**ZCCHC11 Terminal uridylyltransferase 4 in Homo sapiens**

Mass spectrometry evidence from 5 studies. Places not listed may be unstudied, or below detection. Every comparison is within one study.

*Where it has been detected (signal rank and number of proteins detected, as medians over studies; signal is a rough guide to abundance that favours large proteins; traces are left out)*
NALM-6 cells	no. 2000 of 8100 (1 study)

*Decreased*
pancreatic cells differentiated in vitro from human embryonic stem cell line HUES8 | day 59 duct-like organoids vs day 13 pancreatic progenitors | 1.3x (n=3)

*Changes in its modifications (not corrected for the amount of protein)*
S156 phosphorylation (X6R5G7): human MM.1S multiple myeloma cells | z-VAD-FMK added to carfilzomib vs carfilzomib alone | 3.6x higher (n=3)
S156 phosphorylation (E9PKY2): human skin-derived mast cells cultured from skin | SCF (8 min) vs untreated | 3.4x higher (n=3)
S156 phosphorylation (E9PKY2): human skin-derived mast cells cultured from skin | SCF (30 min) vs untreated | 5.3x higher (n=3)
S156 phosphorylation (E9PKY2): human skin-derived mast cells cultured from foreskin tissue | SCF (8 min) vs untreated | 3.4x higher (n=3)
S156 phosphorylation (E9PKY2): human skin-derived mast cells cultured from foreskin tissue | SCF (30 min) vs untreated | 5.3x higher (n=3)
S49 phosphorylation (X6R5G7): human RPE-1 retinal pigment epithelial cells | DYRK1A(WT)-SFB overexpression vs parental | 1.7x lower (n=4)
S49 phosphorylation (X6R5G7): human RPE-1 retinal pigment epithelial cells | kinase-dead DYRK1A(K188R)-SFB vs wild-type DYRK1A-SFB overexpression | 1.5x higher (n=4)
S49 phosphorylation (E9PKY2): human skin-derived mast cells cultured from skin | SCF (8 min) vs untreated | 2.2x lower (n=3)
S49 phosphorylation (E9PKY2): human skin-derived mast cells cultured from skin | SCF (30 min) vs untreated | 2.2x lower (n=3)
S49 phosphorylation (E9PKY2): human skin-derived mast cells cultured from foreskin tissue | SCF (8 min) vs untreated | 2.2x lower (n=3)
S49 phosphorylation (E9PKY2): human skin-derived mast cells cultured from foreskin tissue | SCF (30 min) vs untreated | 2.2x lower (n=3)